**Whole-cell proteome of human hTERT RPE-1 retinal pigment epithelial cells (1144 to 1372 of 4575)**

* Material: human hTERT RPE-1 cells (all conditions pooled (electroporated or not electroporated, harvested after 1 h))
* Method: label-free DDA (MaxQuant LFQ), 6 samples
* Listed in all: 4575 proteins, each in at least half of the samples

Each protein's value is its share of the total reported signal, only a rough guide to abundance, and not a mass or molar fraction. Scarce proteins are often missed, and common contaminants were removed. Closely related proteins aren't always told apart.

| Gene | Protein | Amount (ppm) | Seen in |
| --- | --- | --- | --- |
| NARS1 | Asparagine--tRNA ligase, cytoplasmic | 110 | 6/6 |
| EIF5B | Eukaryotic translation initiation factor 5B | 110 | 6/6 |
| CTBP1 | C-terminal-binding protein 1 | 110 | 6/6 |
| NSDHL | Sterol-4-alpha-carboxylate 3-dehydrogenase, decarboxylating | 110 | 6/6 |
| ARHGEF2 | Rho guanine nucleotide exchange factor 2 | 110 | 6/6 |
| UGGT1 | UDP-glucose:glycoprotein glucosyltransferase 1 | 110 | 6/6 |
| TXNL1 | Thioredoxin-like protein 1 | 110 | 6/6 |
| NPC2 | NPC intracellular cholesterol transporter 2 | 110 | 6/6 |
| UBQLN1 | Ubiquilin-1 | 110 | 6/6 |
| GLS | Glutaminase kidney isoform, mitochondrial | 100 | 6/6 |
| NHERF1 | Na(+)/H(+) exchange regulatory cofactor NHE-RF1 | 100 | 6/6 |
| BICD2 | Protein bicaudal D homolog 2 | 100 | 6/6 |
| NUP155 | Nuclear pore complex protein Nup155 | 100 | 6/6 |
| SMC3 | Structural maintenance of chromosomes protein 3 | 100 | 6/6 |
| COX7C | Cytochrome c oxidase subunit 7C, mitochondrial | 100 | 6/6 |
| RBM8A | RNA-binding protein 8A | 100 | 6/6 |
| CEP170 | Centrosomal protein of 170 kDa | 100 | 6/6 |
| API5 | Apoptosis inhibitor 5 | 100 | 6/6 |
| VPS11 | Vacuolar protein sorting-associated protein 11 homolog | 100 | 5/6 |
| PPP2CA | Serine/threonine-protein phosphatase 2A catalytic subunit alpha isoform | 100 | 6/6 |
| ELAC2 | Zinc phosphodiesterase ELAC protein 2 | 100 | 6/6 |
| CTNND1 | Catenin delta-1 | 100 | 6/6 |
| PARP4 | Protein mono-ADP-ribosyltransferase PARP4 | 100 | 6/6 |
| RAB8A | Ras-related protein Rab-8A | 100 | 6/6 |
| CCDC124 | Coiled-coil domain-containing protein 124 | 100 | 6/6 |
| COPZ1 | Coatomer subunit zeta-1 | 100 | 6/6 |
| ATP2B4 | Plasma membrane calcium-transporting ATPase 4 | 100 | 6/6 |
| NPM3 | Nucleoplasmin-3 | 100 | 6/6 |
| PFDN1 | Prefoldin subunit 1 | 100 | 6/6 |
| EMG1 | Ribosomal RNA small subunit methyltransferase NEP1 | 100 | 6/6 |
| PAFAH1B3 | Platelet-activating factor acetylhydrolase IB subunit alpha1 | 100 | 6/6 |
| MBNL1 | Muscleblind-like protein 1 | 100 | 6/6 |
| PAK2 | Serine/threonine-protein kinase PAK 2 | 100 | 6/6 |
| ACADVL | Very long-chain specific acyl-CoA dehydrogenase, mitochondrial | 100 | 6/6 |
| SNX3 | Sorting nexin-3 | 100 | 6/6 |
| PRPF31 | U4/U6 small nuclear ribonucleoprotein Prp31 | 100 | 6/6 |
| SH3BGRL | Adapter SH3BGRL | 100 | 6/6 |
| MCM6 | DNA replication licensing factor MCM6 | 100 | 6/6 |
| ACAA1 | 3-ketoacyl-CoA thiolase, peroxisomal | 100 | 6/6 |
| TRMT5 | tRNA (guanine(37)-N(1))-methyltransferase | 100 | 6/6 |
| DAD1 | Dolichyl-diphosphooligosaccharide--protein glycosyltransferase subunit DAD1 | 100 | 6/6 |
| VAPB | Vesicle-associated membrane protein-associated protein B/C | 99 | 6/6 |
| LAP3 | Cytosol aminopeptidase | 99 | 6/6 |
| GLOD4 | Glyoxalase domain-containing protein 4 | 99 | 6/6 |
| VPS26A | Vacuolar protein sorting-associated protein 26A | 99 | 6/6 |
| EIF3J | Eukaryotic translation initiation factor 3 subunit J | 98 | 6/6 |
| EGFR | Epidermal growth factor receptor | 98 | 6/6 |
| POSTN | Periostin | 98 | 6/6 |
| BCAT1 | Branched-chain-amino-acid aminotransferase, cytosolic | 98 | 6/6 |
| PABPC4 | Polyadenylate-binding protein 4 | 97 | 6/6 |
| MIA3 | Transport and Golgi organization protein 1 homolog | 97 | 6/6 |
| NAA10 | N-alpha-acetyltransferase 10 | 97 | 6/6 |
| RPL37A | Large ribosomal subunit protein eL43 | 97 | 6/6 |
| MRPS27 | Small ribosomal subunit protein mS27 | 97 | 6/6 |
| COPS2 | COP9 signalosome complex subunit 2 | 97 | 6/6 |
| KPNA1 | Importin subunit alpha-5 | 97 | 6/6 |
| MCM5 | DNA replication licensing factor MCM5 | 97 | 6/6 |
| ATAD3A | ATPase family AAA domain-containing protein 3A | 97 | 6/6 |
| DLST | Dihydrolipoyllysine-residue succinyltransferase component of 2-oxoglutarate dehydrogenase complex, mitochondrial | 97 | 6/6 |
| COX7A2 | Cytochrome c oxidase subunit 7A2, mitochondrial | 97 | 6/6 |
| ATP5MG | ATP synthase F(0) complex subunit g, mitochondrial | 96 | 6/6 |
| DIS3 | Exosome complex exonuclease RRP44 | 96 | 6/6 |
| DOHH | Deoxyhypusine hydroxylase | 96 | 6/6 |
| CERS2 | Ceramide synthase 2 | 96 | 6/6 |
| MYEF2 | Myelin expression factor 2 | 96 | 6/6 |
| PABPN1/BCL2L2 | Polyadenylate-binding protein 2 | 96 | 6/6 |
| WDR43 | WD repeat-containing protein 43 | 95 | 6/6 |
| ETFB | Electron transfer flavoprotein subunit beta | 95 | 6/6 |
| SAFB | Scaffold attachment factor B1 | 95 | 6/6 |
| PPP6R3 | Serine/threonine-protein phosphatase 6 regulatory subunit 3 | 95 | 6/6 |
| SNRPB2 | U2 small nuclear ribonucleoprotein B'' | 95 | 6/6 |
| LETM1 | Mitochondrial proton/calcium exchanger protein | 95 | 6/6 |
| AK3 | GTP:AMP phosphotransferase AK3, mitochondrial | 95 | 6/6 |
| FXR1 | RNA-binding protein FXR1 | 95 | 6/6 |
| PLOD3 | Multifunctional procollagen lysine hydroxylase and glycosyltransferase LH3 | 95 | 6/6 |
| ANO10 | Anoctamin-10 | 95 | 6/6 |
| FKBP4 | Peptidyl-prolyl cis-trans isomerase FKBP4 | 94 | 6/6 |
| GET3 | ATPase GET3 | 94 | 6/6 |
| DOCK7 | Dedicator of cytokinesis protein 7 | 94 | 6/6 |
| CAPZA2 | F-actin-capping protein subunit alpha-2 | 94 | 6/6 |
| TWF1 | Twinfilin-1 | 94 | 6/6 |
| LGALS3 | Galectin-3 | 94 | 6/6 |
| HADHB | Trifunctional enzyme subunit beta, mitochondrial | 94 | 6/6 |
| GTF2I | General transcription factor II-I | 94 | 6/6 |
| NAA50 | N-alpha-acetyltransferase 50 | 93 | 6/6 |
| PON2 | Serum paraoxonase/arylesterase 2 | 93 | 6/6 |
| CAPN1 | Calpain-1 catalytic subunit | 93 | 6/6 |
| EDF1 | Endothelial differentiation-related factor 1 | 93 | 6/6 |
| OTUB1 | Ubiquitin thioesterase OTUB1 | 93 | 6/6 |
| ABCD3 | ATP-binding cassette sub-family D member 3 | 92 | 6/6 |
| CAT | Catalase | 92 | 6/6 |
| HMGB3 | High mobility group protein B3 | 92 | 6/6 |
| LSM8 | U6 snRNA-associated Sm-like protein LSm8 | 92 | 6/6 |
| ERLIN2 | Erlin-2 | 92 | 6/6 |
| NUBP2 | Cytosolic Fe-S cluster assembly factor NUBP2 | 92 | 6/6 |
| UCHL3 | Ubiquitin carboxyl-terminal hydrolase isozyme L3 | 92 | 6/6 |
| TTLL12 | Tubulin--tyrosine ligase-like protein 12 | 92 | 6/6 |
| TXNDC12 | Thioredoxin domain-containing protein 12 | 91 | 6/6 |
| SCD | Stearoyl-CoA desaturase | 91 | 6/6 |
| CTNNB1 | Catenin beta-1 | 91 | 6/6 |
| UBLCP1 | Ubiquitin-like domain-containing CTD phosphatase 1 | 91 | 6/6 |
| ATP6V1B2 | V-type proton ATPase subunit B, brain isoform | 91 | 6/6 |
| TRMT112 | Multifunctional methyltransferase subunit TRM112-like protein | 91 | 6/6 |
| GSTT2B/GSTT2 | Glutathione S-transferase theta-2B | 91 | 6/6 |
| REEP5 | Receptor expression-enhancing protein 5 | 91 | 6/6 |
| CTSL | Procathepsin L | 90 | 6/6 |
| SMC1A | Structural maintenance of chromosomes protein 1A | 90 | 6/6 |
| COX6C | Cytochrome c oxidase subunit 6C | 90 | 6/6 |
| ADAR | Double-stranded RNA-specific adenosine deaminase | 90 | 6/6 |
| AKR7A2 | Aflatoxin B1 aldehyde reductase member 2 | 90 | 6/6 |
| DPP3 | Dipeptidyl peptidase 3 | 90 | 6/6 |
| RPA1 | Replication protein A 70 kDa DNA-binding subunit | 89 | 6/6 |
| NOP56 | Nucleolar protein 56 | 89 | 6/6 |
| TNS3 | Tensin-3 | 89 | 6/6 |
| STK39 | STE20/SPS1-related proline-alanine-rich protein kinase | 89 | 6/6 |
| AKR1B1 | Aldo-keto reductase family 1 member B1 | 89 | 6/6 |
| GLRX | Glutaredoxin-1 | 88 | 6/6 |
| MEMO1 | Protein MEMO1 | 87 | 6/6 |
| STT3A | Dolichyl-diphosphooligosaccharide--protein glycosyltransferase subunit STT3A | 87 | 6/6 |
| AP2A1 | AP-2 complex subunit alpha-1 | 87 | 6/6 |
| JPT2 | Jupiter microtubule associated homolog 2 | 87 | 6/6 |
| PTRH2 | Peptidyl-tRNA hydrolase 2, mitochondrial | 87 | 6/6 |
| COMMD9 | COMM domain-containing protein 9 | 87 | 6/6 |
| DYNC1LI1 | Cytoplasmic dynein 1 light intermediate chain 1 | 87 | 6/6 |
| IDH3A | Isocitrate dehydrogenase [NAD] subunit alpha, mitochondrial | 87 | 6/6 |
| RALY | RNA-binding protein Raly | 87 | 6/6 |
| EPB41L2 | Band 4.1-like protein 2 | 86 | 6/6 |
| POLR2I | DNA-directed RNA polymerase II subunit RPB9 | 86 | 6/6 |
| PNPLA6 | Patatin-like phospholipase domain-containing protein 6 | 86 | 6/6 |
| MTDH | Protein LYRIC | 86 | 6/6 |
| GNPDA1 | Glucosamine-6-phosphate deaminase 1 | 86 | 6/6 |
| BOLA2 | BolA-like protein 2 | 86 | 6/6 |
| CASP3 | Caspase-3 | 86 | 6/6 |
| ARHGAP18 | Rho GTPase-activating protein 18 | 86 | 6/6 |
| RANBP6 | Ran-binding protein 6 | 86 | 6/6 |
| SLC25A24 | Mitochondrial adenyl nucleotide antiporter SLC25A24 | 85 | 6/6 |
| SCFD1 | Sec1 family domain-containing protein 1 | 85 | 6/6 |
| SCP2 | Sterol carrier protein 2 | 85 | 6/6 |
| TOR1AIP1 | Torsin-1A-interacting protein 1 | 85 | 6/6 |
| DAG1 | Dystroglycan 1 | 85 | 6/6 |
| NDUFS1 | NADH-ubiquinone oxidoreductase 75 kDa subunit, mitochondrial | 85 | 6/6 |
| DNAJB12 | DnaJ homolog subfamily B member 12 | 85 | 6/6 |
| MAPK1 | Mitogen-activated protein kinase 1 | 84 | 6/6 |
| MGST3 | Glutathione S-transferase 3, mitochondrial | 84 | 6/6 |
| SEMA7A | Semaphorin-7A | 84 | 6/6 |
| ESYT2 | Extended synaptotagmin-2 | 84 | 6/6 |
| ETF1 | Eukaryotic peptide chain release factor subunit 1 | 84 | 6/6 |
| RANBP2 | E3 SUMO-protein ligase RanBP2 | 84 | 6/6 |
| SNCA | Alpha-synuclein | 84 | 6/6 |
| AP2M1 | AP-2 complex subunit mu | 84 | 6/6 |
| IQGAP3 | Ras GTPase-activating-like protein IQGAP3 | 84 | 6/6 |
| TSNAX | Translin-associated protein X | 83 | 6/6 |
| PTEN | Phosphatidylinositol 3,4,5-trisphosphate 3-phosphatase and dual-specificity protein phosphatase PTEN | 83 | 6/6 |
| SCAMP3 | Secretory carrier-associated membrane protein 3 | 83 | 6/6 |
| DHX30 | ATP-dependent RNA helicase DHX30 | 83 | 6/6 |
| REXO2 | Oligoribonuclease, mitochondrial | 82 | 6/6 |
| ADSS2 | Adenylosuccinate synthetase isozyme 2 | 82 | 6/6 |
| PPM1G | Protein phosphatase 1G | 82 | 6/6 |
| TOP1 | DNA topoisomerase 1 | 82 | 6/6 |
| HM13 | Signal peptide peptidase | 82 | 6/6 |
| ASAH1 | Acid ceramidase | 82 | 6/6 |
| AASS | Alpha-aminoadipic semialdehyde synthase, mitochondrial | 81 | 6/6 |
| ATOX1 | Copper transport protein ATOX1 | 81 | 6/6 |
| PITPNB | Phosphatidylinositol transfer protein beta isoform | 81 | 6/6 |
| NSFL1C | NSFL1 cofactor p47 | 81 | 6/6 |
| SF3B5 | Splicing factor 3B subunit 5 | 81 | 6/6 |
| PPIL4 | Peptidyl-prolyl cis-trans isomerase-like 4 | 81 | 6/6 |
| NUDT4/NUDT4B | Diphosphoinositol polyphosphate phosphohydrolase 2 | 81 | 6/6 |
| LAMTOR5 | Ragulator complex protein LAMTOR5 | 81 | 6/6 |
| RRAS | Ras-related protein R-Ras | 81 | 6/6 |
| LACTB2 | Endoribonuclease LACTB2 | 81 | 6/6 |
| PUF60 | Poly(U)-binding-splicing factor PUF60 | 81 | 6/6 |
| HIBADH | 3-hydroxyisobutyrate dehydrogenase, mitochondrial | 81 | 6/6 |
| STAU1 | Double-stranded RNA-binding protein Staufen homolog 1 | 80 | 6/6 |
| OSTF1 | Osteoclast-stimulating factor 1 | 80 | 6/6 |
| PSMD10 | 26S proteasome non-ATPase regulatory subunit 10 | 80 | 6/6 |
| PSMB2 | Proteasome subunit beta type-2 | 80 | 6/6 |
| SFXN3 | Sideroflexin-3 | 80 | 6/6 |
| RBM14 | RNA-binding protein 14 | 80 | 6/6 |
| SEC24D | Protein transport protein Sec24D | 80 | 6/6 |
| MYO1E | Unconventional myosin-Ie | 80 | 6/6 |
| MTREX | Exosome RNA helicase MTR4 | 80 | 6/6 |
| CYCS | Cytochrome c | 79 | 6/6 |
| BRCC3 | Lys-63-specific deubiquitinase BRCC36 | 79 | 6/6 |
| CDV3 | Protein CDV3 homolog | 79 | 6/6 |
| GLRX5 | Glutaredoxin-related protein 5, mitochondrial | 79 | 6/6 |
| SRPRB | Signal recognition particle receptor subunit beta | 79 | 6/6 |
| SOAT1 | Sterol O-acyltransferase 1 | 78 | 6/6 |
| OGA | Protein O-GlcNAcase | 78 | 6/6 |
| PRPS1 | Ribose-phosphate pyrophosphokinase 1 | 78 | 6/6 |
| HEBP1 | Heme-binding protein 1 | 78 | 6/6 |
| CHORDC1 | Cysteine and histidine-rich domain-containing protein 1 | 78 | 6/6 |
| M6PR | Cation-dependent mannose-6-phosphate receptor | 78 | 6/6 |
| FLII | Protein flightless-1 homolog | 78 | 6/6 |
| PGM2 | Phosphopentomutase | 78 | 6/6 |
| TUBA1C | Tubulin alpha-1C chain | 78 | 6/6 |
| MAP1LC3B/MAP1LC3B2 | Microtubule-associated protein 1 light chain 3 beta | 78 | 6/6 |
| RO60 | RNA-binding protein RO60 | 77 | 6/6 |
| SPCS2 | Signal peptidase complex subunit 2 | 77 | 6/6 |
| AFG2B | ATPase family gene 2 protein homolog B | 77 | 6/6 |
| RIN1 | Ras and Rab interactor 1 | 77 | 6/6 |
| ARPP19 | cAMP-regulated phosphoprotein 19 | 77 | 6/6 |
| LPCAT1 | Lysophosphatidylcholine acyltransferase 1 | 77 | 6/6 |
| ACP1 | Low molecular weight phosphotyrosine protein phosphatase | 77 | 6/6 |
| LRPAP1 | Alpha-2-macroglobulin receptor-associated protein | 76 | 6/6 |
| SRSF6 | Serine/arginine-rich splicing factor 6 | 76 | 6/6 |
| NOMO2/NOMO3 | BOS complex subunit NOMO2 | 76 | 6/6 |
| WDR36 | WD repeat-containing protein 36 | 76 | 6/6 |
| NAGK | N-acetyl-D-glucosamine kinase | 76 | 6/6 |
| PDCD6 | Programmed cell death protein 6 | 76 | 6/6 |
| ALDH7A1 | Alpha-aminoadipic semialdehyde dehydrogenase | 76 | 6/6 |
| CD81 | CD81 antigen | 76 | 6/6 |
| PPP1R8 | Nuclear inhibitor of protein phosphatase 1 | 76 | 6/6 |
| ATP6V1H | V-type proton ATPase subunit H | 76 | 6/6 |
| NPLOC4 | Nuclear protein localization protein 4 homolog | 76 | 6/6 |
| ILK | Scaffold protein ILK | 76 | 6/6 |
| GATD1 | Glutamine amidotransferase-like class 1 domain-containing protein 1 | 75 | 6/6 |
| APEH | Acylamino-acid-releasing enzyme | 75 | 6/6 |
| TNPO3 | Transportin-3 | 75 | 6/6 |
| PRKAR1A | cAMP-dependent protein kinase type I-alpha regulatory subunit | 75 | 6/6 |
| MRTO4 | mRNA turnover protein 4 homolog | 75 | 6/6 |
| TMED7/TICAM2 | Transmembrane emp24 domain-containing protein 7 | 75 | 6/6 |
| SMARCC2 | SWI/SNF complex subunit SMARCC2 | 75 | 6/6 |
| DAB2 | Disabled homolog 2 | 75 | 6/6 |
| SLC4A7 | Sodium bicarbonate cotransporter 3 | 75 | 6/6 |
| RBX1 | E3 ubiquitin-protein ligase RBX1 | 75 | 6/6 |
| TOR1AIP2 | Torsin-1A-interacting protein 2 | 75 | 6/6 |
| CNP | 2',3'-cyclic-nucleotide 3'-phosphodiesterase | 74 | 6/6 |
| BLVRB | Flavin reductase (NADPH) | 74 | 6/6 |